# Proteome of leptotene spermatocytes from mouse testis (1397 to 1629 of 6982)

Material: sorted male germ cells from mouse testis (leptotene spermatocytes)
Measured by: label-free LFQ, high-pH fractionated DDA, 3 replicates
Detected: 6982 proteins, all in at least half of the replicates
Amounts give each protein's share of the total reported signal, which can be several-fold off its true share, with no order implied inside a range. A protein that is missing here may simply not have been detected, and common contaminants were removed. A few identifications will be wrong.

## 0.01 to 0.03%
gene,name
Acbd3,Golgi resident protein GCP60
Acsl3,Fatty acid CoA ligase Acsl3
Acy1,Aminoacylase-1
Adrm1,Proteasomal ubiquitin receptor ADRM1
Agk,"Acylglycerol kinase, mitochondrial"
Ahctf1,Protein ELYS
Ankfy1,Rabankyrin-5
Anln,Anillin
Anp32e,Acidic leucine-rich nuclear phosphoprotein 32 family member E
Apmap,Adipocyte plasma membrane-associated protein
Apoo,MICOS complex subunit Mic26
Aprt,Adenine phosphoribosyltransferase
Arf4,ADP-ribosylation factor 4
Arfgap2,ADP-ribosylation factor GTPase-activating protein 2
Arfgef2,Brefeldin A-inhibited guanine nucleotide-exchange protein 2
Arhgap17,Rho GTPase-activating protein 17
Atp5f1d,"ATP synthase F(1) complex subunit delta, mitochondrial"
Atp5mf,"ATP synthase F(0) complex subunit f, mitochondrial"
Atp5mk,"ATP synthase F(0) complex subunit k, mitochondrial"
Atp5pf,"ATP synthase peripheral stalk subunit F6, mitochondrial"
Bacc1,BPTF-associated chromatin complex component 1
Borcs7,BLOC-1-related complex subunit 7
Cbfb,Core-binding factor subunit beta
Ccdc12,Coiled-coil domain-containing protein 12
Ccdc47,PAT complex subunit CCDC47
Cep131,Centrosomal protein of 131 kDa
Cep170,Centrosomal protein of 170 kDa
Cgn,Cingulin
Chchd3,MICOS complex subunit Mic19
Ckap2,Cytoskeleton-associated protein 2
Clasp2,CLIP-associating protein 2
Cntrl,Centriolin
Colgalt1,Procollagen galactosyltransferase 1
Coq9,"Ubiquinone biosynthesis protein COQ9, mitochondrial"
Coro1b,Coronin-1B
Cpne3,Copine-3
Crip2,Cysteine-rich protein 2
Ctr9,RNA polymerase-associated protein CTR9 homolog
Ctsb,Cathepsin B
Cul2,Cullin-2
Dctpp1,dCTP pyrophosphatase 1
Ddx27,Probable ATP-dependent RNA helicase DDX27
Decr1,"2,4-dienoyl-CoA reductase [(3E)-enoyl-CoA-producing], mitochondrial"
Dhx29,ATP-dependent RNA helicase DHX29
Diablo,Diablo IAP-binding mitochondrial protein
Dicer1,Endoribonuclease Dicer
Dmrt1,Doublesex- and mab-3-related transcription factor 1
Dnaaf5,Dynein axonemal assembly factor 5
Dnajc12,DnaJ homolog subfamily C member 12
Dnph1,5-hydroxymethyl-dUMP N-hydrolase
Dus3l,tRNA-dihydrouridine(47) synthase [NAD(P)(+)]-like
Eed,Polycomb protein EED
Ehmt2,Histone-lysine N-methyltransferase EHMT2
Eif2b1,Translation initiation factor eIF2B subunit alpha
Eif4h,Eukaryotic translation initiation factor 4H
Emd,Emerin
FAM120A,Constitutive coactivator of PPAR-gamma-like protein 1
Fam162a,Protein FAM162A
Fam50a,Protein FAM50A
Fanci,Fanconi anemia group I protein homolog
Fhl3,Four and a half LIM domains protein 3
Fip1l1,Pre-mRNA 3'-end-processing factor FIP1
Fis1,Mitochondrial fission 1 protein
Fkbp2,Peptidyl-prolyl cis-trans isomerase FKBP2
Flot2,Flotillin-2
Fxr2,RNA-binding protein FXR2
Gak,Cyclin-G-associated kinase
Gapvd1,GTPase-activating protein and VPS9 domain-containing protein 1
Gatad2a,Transcriptional repressor p66 alpha
Gcat,"2-amino-3-ketobutyrate coenzyme A ligase, mitochondrial"
Gclm,Glutamate--cysteine ligase regulatory subunit
Ggt7,Glutathione hydrolase 7
Gigyf2,GRB10-interacting GYF protein 2
Grhpr,Glyoxylate reductase/hydroxypyruvate reductase
Gsta4,Glutathione S-transferase A4
H1-0,Histone H1.0
Herc4,Probable E3 ubiquitin-protein ligase HERC4
Hormad1,HORMA domain-containing protein 1
Hsd17b10,3-hydroxyacyl-CoA dehydrogenase type-2
Impa1,Inositol monophosphatase 1
Inca1,Protein INCA1
Itsn2,Intersectin-2
Jpt2,Jupiter microtubule associated homolog 2
Kdm1a,Lysine-specific histone demethylase 1A
Kif2c,Kinesin-like protein KIF2C
Larp1,La-related protein 1
Lemd3,Inner nuclear membrane protein Man1
Lmna,Prelamin-A/C
Lsm6,U6 snRNA-associated Sm-like protein LSm6
Macroh2a1,Core histone macro-H2A.1
Mettl16,RNA N(6)-adenosine-methyltransferase METTL16
Mettl3,N(6)-adenosine-methyltransferase catalytic subunit METTL3
Mre11,Double-strand break repair protein MRE11
Msto1,Protein misato homolog 1
Mt2,Metallothionein-2
Napg,Gamma-soluble NSF attachment protein
Ncbp3,Nuclear cap-binding protein subunit 3
Ndrg2,Protein NDRG2
Ndrg3,Protein NDRG3
Ndufa10,"NADH dehydrogenase [ubiquinone] 1 alpha subcomplex subunit 10, mitochondrial"
Ndufa9,"NADH dehydrogenase [ubiquinone] 1 alpha subcomplex subunit 9, mitochondrial"
Ndufab1,"Acyl carrier protein, mitochondrial"
Ndufs3,"NADH dehydrogenase [ubiquinone] iron-sulfur protein 3, mitochondrial"
Nf1,Neurofibromin
Nhlrc2,NHL repeat-containing protein 2
Nifk,MKI67 FHA domain-interacting nucleolar phosphoprotein
Nipbl,Nipped-B-like protein
Nmd3,60S ribosomal export protein NMD3
Nol10,Nucleolar protein 10
Nol8,Nucleolar protein 8
Nudt16l1,Tudor-interacting repair regulator protein
Nup50,Nuclear pore complex protein Nup50
Nvl,Nuclear valosin-containing protein-like
Ogt,UDP-N-acetylglucosamine--peptide N-acetylglucosaminyltransferase 110 kDa subunit
Orc3,Origin recognition complex subunit 3
Ostf1,Osteoclast-stimulating factor 1
Otud6a,OTU domain-containing protein 6A
Pabpn1,Polyadenylate-binding protein 2
Pak1,Serine/threonine-protein kinase PAK 1
Pask,PAS domain-containing serine/threonine-protein kinase
Pdcd6,Programmed cell death protein 6
Pde6d,"Retinal rod rhodopsin-sensitive cGMP 3',5'-cyclic phosphodiesterase subunit delta"
Pdhx,"Pyruvate dehydrogenase protein X component, mitochondrial"
Pes1,Pescadillo homolog
Pex14,Peroxisomal membrane protein PEX14
Pik3c2a,Phosphatidylinositol 4-phosphate 3-kinase C2 domain-containing subunit alpha
Pkp4,Plakophilin-4
Plcg1,"1-phosphatidylinositol 4,5-bisphosphate phosphodiesterase gamma-1"
Pmpca,Mitochondrial-processing peptidase subunit alpha
Pmpcb,Mitochondrial-processing peptidase subunit beta
Pnma5,Paraneoplastic antigen-like protein 5
Pole,DNA polymerase epsilon catalytic subunit A
Polr2l,"DNA-directed RNA polymerases I, II, and III subunit RPABC5"
Polr3c,DNA-directed RNA polymerase III subunit RPC3
Ppa2,"Inorganic pyrophosphatase 2, mitochondrial"
Ppme1,Protein phosphatase methylesterase 1
Ppp1ca,Serine/threonine-protein phosphatase PP1-alpha catalytic subunit
Ppp5c,Serine/threonine-protein phosphatase 5
Ppp6c,Serine/threonine-protein phosphatase 6 catalytic subunit
Prdm16,Histone-lysine N-methyltransferase PRDM16
Prim1,DNA primase small subunit
Prpf31,U4/U6 small nuclear ribonucleoprotein Prp31
Prxl2a,Peroxiredoxin-like 2A
Ptbp3,Polypyrimidine tract-binding protein 3
Ptges3,Prostaglandin E synthase 3
Ptpn2,Tyrosine-protein phosphatase non-receptor type 2
Rab18,Ras-related protein Rab-18
Rab3gap1,Rab3 GTPase-activating protein catalytic subunit
Rabgap1,Rab GTPase-activating protein 1
Rac1,Ras-related C3 botulinum toxin substrate 1
Radx,RPA-related protein RADX
Raver1,Ribonucleoprotein PTB-binding 1
Rbm22,Pre-mRNA-splicing factor RBM22
Rbm46,Probable RNA-binding protein 46
Rbm4b,RNA-binding protein 4B
Rcor2,REST corepressor 2
Rexo4,RNA exonuclease 4
Rfc3,Replication factor C subunit 3
Rfc5,Replication factor C subunit 5
Rheb,GTP-binding protein Rheb
Rhox13,Homeobox protein Rhox13
Rprd1b,Regulation of nuclear pre-mRNA domain-containing protein 1B
Rps28,Small ribosomal subunit protein eS28
Rpusd3,Mitochondrial mRNA pseudouridine synthase Rpusd3
Rrp1b,Ribosomal RNA processing protein 1 homolog B
RtcA,RNA 3'-terminal phosphate cyclase
Sar1b,Small COPII coat GTPase SAR1B
Scaf8,SR-related and CTD-associated factor 8
Scp2,Sterol carrier protein 2
Sec11a,Signal peptidase complex catalytic subunit SEC11A
Sec23b,Protein transport protein Sec23B
Selenoh,Selenoprotein H
Sgta,Small glutamine-rich tetratricopeptide repeat-containing protein alpha
Smap,Small acidic protein
Smarcc2,SWI/SNF complex subunit SMARCC2
Spice1,Spindle and centriole-associated protein 1
Spr,Sepiapterin reductase
Srpk1,SRSF protein kinase 1
Srsf10,Serine/arginine-rich splicing factor 10
Ssh2,Protein phosphatase Slingshot homolog 2
Stag1,Cohesin subunit SA-1
Stk38,Serine/threonine-protein kinase 38
Stoml2,"Stomatin-like protein 2, mitochondrial"
Stub1,E3 ubiquitin-protein ligase CHIP
Swap70,Switch-associated protein 70
Tbcb,Tubulin-folding cofactor B
Tbk1,Serine/threonine-protein kinase TBK1
Tecr,Very-long-chain enoyl-CoA reductase
Tex10,Testis-expressed protein 10
Tex11,Testis-expressed protein 11
Thoc1,THO complex subunit 1
Thoc2,THO complex subunit 2
Timm13,Mitochondrial import inner membrane translocase subunit Tim13
Tln2,Talin-2
Tmed4,Transmembrane emp24 domain-containing protein 4
Toe1,Target of EGR1 protein 1
Tomm40,Mitochondrial import receptor subunit TOM40 homolog
Tpi1,Triosephosphate isomerase
Tpx2,Targeting protein for Xklp2
Trappc3,Trafficking protein particle complex subunit 3
Tubb2b,Tubulin beta-2B chain
Tubb5,Tubulin beta-5 chain
Tubgcp3,Gamma-tubulin complex component 3
Tut4,Terminal uridylyltransferase 4
Txnrd1,"Thioredoxin reductase 1, cytoplasmic"
Ube3c,Ubiquitin-protein ligase E3C
Ubfd1,Ubiquitin domain-containing protein UBFD1
Ubqln4,Ubiquilin-4
Ubr5,E3 ubiquitin-protein ligase UBR5
Ubr7,Putative E3 ubiquitin-protein ligase UBR7
Ugt8,2-hydroxyacylsphingosine 1-beta-galactosyltransferase
Usp19,Ubiquitin carboxyl-terminal hydrolase 19
Usp8,Ubiquitin carboxyl-terminal hydrolase 8
Utp6,U3 small nucleolar RNA-associated protein 6 homolog
Vcpip1,Deubiquitinating protein VCPIP1
Vdac1,Non-selective voltage-gated ion channel VDAC1
Wdr43,WD repeat-containing protein 43
Wdr5,WD repeat-containing protein 5
Wfs1,Wolframin
Wrnip1,ATPase WRNIP1
Xlr,X-linked lymphocyte-regulated protein PM1
Xpnpep1,Xaa-Pro aminopeptidase 1
Xpo5,Exportin-5
Xrcc1,DNA repair protein XRCC1
Zc3h14,Zinc finger CCCH domain-containing protein 14
Znf207,BUB3-interacting and GLEBS motif-containing protein ZNF207

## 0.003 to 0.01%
gene,protein name
Anapc1,Anaphase-promoting complex subunit 1
Dock9,Dedicator of cytokinesis protein 9
Espl1,Separin
Pwwp3a,PWWP domain-containing DNA repair factor 3A
Snrpb2,U2 small nuclear ribonucleoprotein B''
Synj1,Synaptojanin-1
Tjp1,Tight junction protein 1